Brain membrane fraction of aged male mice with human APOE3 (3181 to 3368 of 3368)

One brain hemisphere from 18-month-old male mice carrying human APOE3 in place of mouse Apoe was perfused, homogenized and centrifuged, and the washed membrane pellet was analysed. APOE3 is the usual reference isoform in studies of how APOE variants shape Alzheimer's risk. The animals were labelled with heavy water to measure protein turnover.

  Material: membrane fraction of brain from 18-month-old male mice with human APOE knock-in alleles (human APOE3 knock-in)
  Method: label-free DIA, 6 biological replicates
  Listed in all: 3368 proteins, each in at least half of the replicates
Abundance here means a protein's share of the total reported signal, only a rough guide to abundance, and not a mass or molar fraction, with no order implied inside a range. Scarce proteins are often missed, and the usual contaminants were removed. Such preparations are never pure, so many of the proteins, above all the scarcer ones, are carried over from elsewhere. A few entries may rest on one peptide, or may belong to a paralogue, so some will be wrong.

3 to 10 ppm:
Gene	Accession	Protein	Annotated in
Actl6b	Q99MR0	Actin-like protein 6B	nucleus
Adar	Q99MU3	Double-stranded RNA-specific adenosine deaminase	cytoplasm and nucleus
Adsl	P54822	Adenylosuccinate lyase	
Alpl	P09242	Alkaline phosphatase, tissue-nonspecific isozyme	cell membrane and extracellular vesicle membrane
Ankib1	Q6ZPS6	Ankyrin repeat and IBR domain-containing protein 1	
Arfgap3	Q9D8S3	ADP-ribosylation factor GTPase-activating protein 3	cytoplasm and Golgi
Arfgef1	G3X9K3	Brefeldin A-inhibited guanine nucleotide-exchange protein 1	cytoplasm and perinuclear region
Arpc1b	Q9WV32	Actin-related protein 2/3 complex subunit 1B	cytoplasm and cytoskeleton
Arpp19	P56212	cAMP-regulated phosphoprotein 19	cytoplasm
Atg2b	Q80XK6	Autophagy-related protein 2 homolog B	preautophagosomal structure membrane and lipid droplet
Atp5if1	O35143	ATPase inhibitor, mitochondrial	mitochondrion
Avl9	Q80U56	Late secretory pathway protein AVL9 homolog	recycling endosome and membrane
Bag4	Q8CI61	BAG family molecular chaperone regulator 4	cytoplasm
Bckdhb	Q6P3A8	2-oxoisovalerate dehydrogenase subunit beta, mitochondrial	mitochondrion
Bpifb9a	Q80XI7	Vomeromodulin	secreted
Cacna1c	Q01815	Voltage-dependent L-type calcium channel subunit alpha-1C	cell membrane and sarcolemma
Camk1	Q91YS8	Calcium/calmodulin-dependent protein kinase type 1	cytoplasm and nucleus
Camk2n1	Q6QWF9	Calcium/calmodulin-dependent protein kinase II inhibitor 1	synapse and cell projection
Ccm2	Q8K2Y9	Cerebral cavernous malformations protein 2 homolog	cytoplasm
Chmp7	Q8R1T1	Charged multivesicular body protein 7	cytoplasm and nucleus
Clcc1	Q99LI2	Chloride channel CLIC-like protein 1	endoplasmic reticulum
Cln8	Q9QUK3	Protein CLN8	endoplasmic reticulum
Col12a1	Q60847	Collagen alpha-1(XII) chain	secreted and extracellular space
Cox7b	P56393	Cytochrome c oxidase subunit 7B, mitochondrial	mitochondrion
Cpsf1	Q9EPU4	Cleavage and polyadenylation specificity factor subunit 1	nucleus and nucleoplasm
Ctif	Q6PEE2	CBP80/20-dependent translation initiation factor	cytoplasm and perinuclear region
Ddc	O88533	Aromatic-L-amino-acid decarboxylase	
Ddx42	Q810A7	ATP-dependent RNA helicase DDX42	cytoplasm and nucleus
Denr	Q9CQJ6	Density-regulated protein	cytoplasm
Disp2	Q8CIP5	Protein dispatched homolog 2	membrane
Dmac1	Q9CQ00	Distal membrane-arm assembly complex protein 1	mitochondrion
Elp2	Q91WG4	Elongator complex protein 2	cytoplasm and nucleus
Entpd3	Q8BFW6	Ectonucleoside triphosphate diphosphohydrolase 3	cell membrane
Fbxl17	Q9QZN1	F-box/LRR-repeat protein 17	cytoplasm and nucleus
Flad1	Q8R123	FAD synthase	cytoplasm
Frmd4a	Q8BIE6	FERM domain-containing protein 4A	cytoplasm and cytoskeleton
Ganc	Q8BVW0	Neutral alpha-glucosidase C	
Gnpat	P98192	Dihydroxyacetone phosphate acyltransferase	peroxisome
Golph3	Q9CRA5	Golgi phosphoprotein 3	Golgi and mitochondrion
Gosr1	O88630	Golgi SNAP receptor complex member 1	Golgi
Gpat4	Q8K2C8	Glycerol-3-phosphate acyltransferase 4	endoplasmic reticulum
Grid2ip	Q0QWG9	Delphilin	postsynaptic cell membrane and cell projection
Gtf3c4	Q8BMQ2	General transcription factor 3C polypeptide 4	nucleus
H3c1	P68433	Histone H3.1	nucleus and chromosome
Higd1a	Q9JLR9	HIG1 domain family member 1A, mitochondrial	mitochondrion
Ipo4	Q8VI75	Importin-4	cytoplasm and nucleus
Iqgap1	Q9JKF1	Ras GTPase-activating-like protein IQGAP1	cell membrane and nucleus
Irgq	Q8VIM9	Immunity-related GTPase family Q protein	lysosome and cytoplasmic vesicle
Isoc1	Q91V64	Isochorismatase domain-containing protein 1	
Jak1	P52332	Tyrosine-protein kinase JAK1	endomembrane system
Jcad	Q5DTX6	Junctional cadherin 5-associated protein	cell junction and adherens junction
Katnb1	Q8BG40	Katanin p80 WD40 repeat-containing subunit B1	cytoplasm and cytoskeleton
Kcnj16	Q9Z307	Inward rectifier potassium channel 16	membrane and basolateral cell membrane
Kcnj6	P48542	G protein-activated inward rectifier potassium channel 2	membrane
Kif3b	Q61771	Kinesin-like protein KIF3B	cytoplasm and cytoskeleton
Kifap3	P70188	Kinesin-associated protein 3	
Lama4	P97927	Laminin subunit alpha-4	secreted and extracellular space
Ldhd	Q7TNG8	Probable D-lactate dehydrogenase, mitochondrial	mitochondrion
Lgals1	P16045	Galectin-1	secreted and extracellular space
Lmf1	Q3U3R4	Lipase maturation factor 1	endoplasmic reticulum
Lrrc1	Q80VQ1	Leucine-rich repeat-containing protein 1	cytoplasm and membrane
Lrrc8c	Q8R502	Volume-regulated anion channel subunit LRRC8C	cell membrane and endoplasmic reticulum
Lsm2	O35900	U6 snRNA-associated Sm-like protein LSm2	nucleus
Lsm6	P62313	U6 snRNA-associated Sm-like protein LSm6	cytoplasm and nucleus
Map4k3	Q99JP0	Mitogen-activated protein kinase kinase kinase kinase 3	
Mrps25	Q9D125	Small ribosomal subunit protein mS25	mitochondrion
Mta2	Q9R190	Metastasis-associated protein MTA2	nucleus
Mtif2	Q91YJ5	Translation initiation factor IF-2, mitochondrial	mitochondrion
Mtres1	Q9CQF4	Mitochondrial transcription rescue factor 1	mitochondrion
Mtrex	Q9CZU3	Exosome RNA helicase MTR4	nucleus and nucleoplasm
Mvb12b	Q6KAU4	Multivesicular body subunit 12B	endosome and late endosome membrane
Nhsl2	B1AXH1	NHS-like protein 2	
Nop10	Q9CQS2	H/ACA ribonucleoprotein complex subunit 3	nucleus and nucleolus
Pag1	Q3U1F9	Phosphoprotein associated with glycosphingolipid-enriched microdomains 1	cell membrane
Pde8b	E9Q4S1	High affinity cAMP-specific and IBMX-insensitive 3',5'-cyclic phosphodiesterase 8B	
Pex11b	Q9Z210	Peroxisomal membrane protein 11B	peroxisome
Plaat3	Q8R3U1	Phospholipase A and acyltransferase 3	cell membrane and cytoplasm
Pnpla6	Q3TRM4	Patatin-like phospholipase domain-containing protein 6	endoplasmic reticulum
Polr2b	Q8CFI7	DNA-directed RNA polymerase II subunit RPB2	nucleus
Pon2	Q62086	Serum paraoxonase/arylesterase 2	membrane
Ppm1e	Q80TL0	Protein phosphatase 1E	nucleus and cytoplasm
Ppm1f	Q8CGA0	Protein phosphatase 1F	
Ppp1r12b	Q8BG95	Protein phosphatase 1 regulatory subunit 12B	cytoplasm and cytoskeleton
Ppp2r5b	Q6PD28	Serine/threonine-protein phosphatase 2A 56 kDa regulatory subunit beta isoform	cytoplasm
Ptgr2	Q8VDQ1	Prostaglandin reductase 2	cytoplasm
Ptgs1	P22437	Prostaglandin G/H synthase 1	microsome membrane and endoplasmic reticulum
Ptprj	Q64455	Receptor-type tyrosine-protein phosphatase eta	cell membrane and cell projection
Pxmp2	P42925	Peroxisomal membrane protein 2	peroxisome
Q9CYS6	Q9CYS6	Uncharacterized protein C2orf72 homolog	
Rab15	Q8K386	Ras-related protein Rab-15	cell membrane
Rbm15	Q0VBL3	RNA-binding protein 15	nucleus and nucleoplasm
Reps2	Q80XA6	RalBP1-associated Eps domain-containing protein 2	cytoplasm
Rilpl1	Q9JJC6	RILP-like protein 1	cytoplasm and cytosol
Riox1	Q9JJF3	Ribosomal oxygenase 1	nucleus and nucleolus
Rnf214	Q8BFU3	RING finger protein 214	
Rpl28	P41105	Large ribosomal subunit protein eL28	cytoplasm
Rtp2	Q80ZI2	Receptor-transporting protein 2	cell membrane
Sar1b	Q9CQC9	Small COPII coat GTPase SAR1B	endoplasmic reticulum and Golgi
Sco1	Q5SUC9	Protein SCO1 homolog, mitochondrial	mitochondrion
Serinc1	Q9QZI8	Serine incorporator 1	endoplasmic reticulum
Sfxn4	Q925N1	Sideroflexin-4	mitochondrion
Shroom2	A2ALU4	Protein Shroom2	apical cell membrane and cell junction
Slc33a1	Q99J27	Acetyl-coenzyme A transporter 1	endoplasmic reticulum
Slc4a1	P04919	Band 3 anion transport protein	cell membrane and basolateral cell membrane
Stmn3	O70166	Stathmin-3	Golgi and cell projection
Stom	P54116	Stomatin	cell membrane and cytoplasm
Stx17	Q9D0I4	Syntaxin-17	endoplasmic reticulum and smooth endoplasmic reticulum membrane
Tbc1d17	Q8BYH7	TBC1 domain family member 17	cytoplasmic vesicle and autophagosome
Thop1	Q8C1A5	Thimet oligopeptidase	cytoplasm
Tlcd3b	Q7TNV1	Ceramide synthase	Golgi and endoplasmic reticulum
Tmem209	Q8BRG8	Transmembrane protein 209	membrane and nucleus
Tmem240	B2RWJ3	Transmembrane protein 240	synapse and cell membrane
Tmem266	Q8BZB3	Transmembrane protein 266	cell projection and dendrite
Tomm7	Q9D173	Mitochondrial import receptor subunit TOM7 homolog	mitochondrion
Tpr	F6ZDS4	Nucleoprotein TPR	nucleus and nuclear pore complex
Trappc1	Q5NCF2	Trafficking protein particle complex subunit 1	Golgi and endoplasmic reticulum
Trmu	Q9DAT5	Mitochondrial tRNA-specific 2-thiouridylase 1	mitochondrion
Tspo	P50637	Translocator protein	mitochondrion and membrane
Tsr2	Q8C8T8	Pre-rRNA-processing protein TSR2 homolog	
Tstd3	Q9D0B5	Thiosulfate sulfurtransferase/rhodanese-like domain-containing protein 3	
Tubgcp2	Q921G8	Gamma-tubulin complex component 2	cytoplasm and cytoskeleton
Uba5	Q8VE47	Ubiquitin-like modifier-activating enzyme 5	cytoplasm and nucleus
Uba6	Q8C7R4	Ubiquitin-like modifier-activating enzyme 6	
Vbp1	P61759	Prefoldin subunit 3	cytoplasm and nucleus
Washc4	Q3UMB9	WASH complex subunit 4	early endosome
Wdfy3	Q6VNB8	WD repeat and FYVE domain-containing protein 3	nucleus and cytoplasm
Wdr5	P61965	WD repeat-containing protein 5	nucleus
Wdr81	Q5ND34	WD repeat-containing protein 81	early endosome membrane and late endosome membrane
Wnk1	P83741	Serine/threonine-protein kinase WNK1	cytoplasm and nucleus
Ylpm1	Q9R0I7	YLP motif-containing protein 1	nucleus
Yme1l1	O88967	ATP-dependent zinc metalloprotease YME1L1	mitochondrion
Ythdf3	Q8BYK6	YTH domain-containing family protein 3	cytoplasm and cytosol
Zc3h14	Q8BJ05	Zinc finger CCCH domain-containing protein 14	nucleus
Zc3h15	Q3TIV5	Zinc finger CCCH domain-containing protein 15	cytoplasm and nucleus
Zc3h18	Q0P678	Zinc finger CCCH domain-containing protein 18	nucleus
Zzef1	Q5SSH7	Zinc finger ZZ-type and EF-hand domain-containing protein 1	

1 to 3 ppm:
Symbol	Accession	Protein name	Annotated in
Abtb3	Q6GQW0	Ankyrin repeat- and BTB/POZ domain-containing protein 3	membrane
Afg1l	Q3V384	AFG1-like ATPase	mitochondrion
Akap1	O08715	A-kinase anchor protein 1, mitochondrial	mitochondrion and endoplasmic reticulum
Atg101	Q9D8Z6	Autophagy-related protein 101	cytoplasm and preautophagosomal structure
C2cd2	E9Q3C1	C2 domain-containing protein 2	membrane
Cygb	Q9CX80	Cytoglobin	cytoplasm and nucleus
Dolk	Q8R2Y3	Dolichol kinase	endoplasmic reticulum
Fam169a	Q5XG69	Soluble lamin-associated protein of 75 kDa	nucleus
Fcho2	Q3UQN2	F-BAR domain only protein 2	membrane and clathrin-coated pit
Fga	E9PV24	Fibrinogen alpha chain	secreted
Fkbp15	Q6P9Q6	FK506-binding protein 15	cytoplasm and cell projection
Fmo1	P50285	Flavin-containing monooxygenase 1	endoplasmic reticulum
Galnt16	Q9JJ61	Polypeptide N-acetylgalactosaminyltransferase 16	Golgi
Gprasp2	Q8BUY8	G-protein coupled receptor-associated sorting protein 2	
Gskip	Q8BGR8	GSK3B-interacting protein	cytoplasm and nucleus
Higd2a	Q9CQJ1	HIG1 domain family member 2A	mitochondrion
Inpp5f	Q8CDA1	Phosphatidylinositide phosphatase SAC2	membrane and clathrin-coated pit
Katnal1	Q8K0T4	Katanin p60 ATPase-containing subunit A-like 1	cytoplasm and cytoskeleton
Man2c1	Q91W89	Alpha-mannosidase 2C1	cytoplasm
Mtus2	Q3UHD3	Microtubule-associated tumor suppressor candidate 2 homolog	cytoplasm and cytoskeleton
Naa15	Q80UM3	N-alpha-acetyltransferase 15, NatA auxiliary subunit	cytoplasm and nucleus
Nol3	Q9D1X0	Nucleolar protein 3	cytoplasm and mitochondrion
Pbrm1	Q8BSQ9	Protein polybromo-1	nucleus
Pde12	Q3TIU4	2',5'-phosphodiesterase 12	mitochondrion
Plxna3	P70208	Plexin-A3	cell membrane
Ppip5k1	A2ARP1	Inositol hexakisphosphate and diphosphoinositol-pentakisphosphate kinase 1	cytoplasm and cytosol
Ppip5k2	Q6ZQB6	Inositol hexakisphosphate and diphosphoinositol-pentakisphosphate kinase 2	cytoplasm and cytosol
Ppp6r3	Q922D4	Serine/threonine-protein phosphatase 6 regulatory subunit 3	cytoplasm and nucleus
Psme1	P97371	Proteasome activator complex subunit 1	
Rnf31	Q924T7	E3 ubiquitin-protein ligase RNF31	cytoplasm
Rrp1	P56183	Ribosomal RNA processing protein 1 homolog A	nucleus and nucleolus
Scamp2	Q9ERN0	Secretory carrier-associated membrane protein 2	Golgi and recycling endosome membrane
Skic2	Q6NZR5	Superkiller complex protein 2	nucleus and cytoplasm
Slc48a1	Q9D8M3	Heme transporter HRG1	endosome membrane and lysosome
Strip2	Q8C9H6	Striatin-interacting proteins 2	cytoplasm
Sts	P50427	Steryl-sulfatase	microsome membrane and endoplasmic reticulum
Sun1	Q9D666	SUN domain-containing protein 1	nucleus and cytoplasmic vesicle
Tbc1d9b	Q5SVR0	TBC1 domain family member 9B	membrane
Tbl1xr1	Q8BHJ5	F-box-like/WD repeat-containing protein TBL1XR1	nucleus
Tbr1	Q64336	T-box brain protein 1	nucleus
Timm9	Q9WV98	Mitochondrial import inner membrane translocase subunit Tim9	mitochondrion
Ufc1	Q9CR09	Ubiquitin-fold modifier-conjugating enzyme 1	
Upf2	A2AT37	Regulator of nonsense transcripts 2	cytoplasm and perinuclear region
Vars2	Q3U2A8	Valine--tRNA ligase, mitochondrial	mitochondrion
Vezt	Q3ZK22	Vezatin	cell membrane and cell projection
Vps28	Q9D1C8	Vacuolar protein sorting-associated protein 28 homolog	cell membrane and late endosome membrane
Vps8	Q0P5W1	Vacuolar protein sorting-associated protein 8 homolog	
Wdr43	Q6ZQL4	WD repeat-containing protein 43	nucleus and nucleolus

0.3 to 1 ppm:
Gene name	Protein id	Protein name	Annotated in
Cdk5rap3	Q99LM2	CDK5 regulatory subunit-associated protein 3	endoplasmic reticulum and cytoplasm
Eif4e2	Q8BMB3	Eukaryotic translation initiation factor 4E type 2	cytoplasm and p-body
Hacl1	Q9QXE0	2-hydroxyacyl-CoA lyase 1	peroxisome
Nup188	Q6ZQH8	Nucleoporin NUP188	nucleus and nuclear pore complex